Title: Uncharacterized exonuclease C637.09 (SPAC637.09) in Schizosaccharomyces pombe [O94443]

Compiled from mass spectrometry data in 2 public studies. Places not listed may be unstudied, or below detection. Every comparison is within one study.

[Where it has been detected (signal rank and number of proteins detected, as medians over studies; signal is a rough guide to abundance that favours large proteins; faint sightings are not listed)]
* cultured cells: rank 1800 of 3600 (1 study)

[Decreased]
* Schizosaccharomyces pombe whole-cell lysates; phosphate-free medium for 4 h vs before starvation: 1.3×
* Schizosaccharomyces pombe whole-cell lysates; phosphate-free medium for 8 h vs before starvation: 1.4×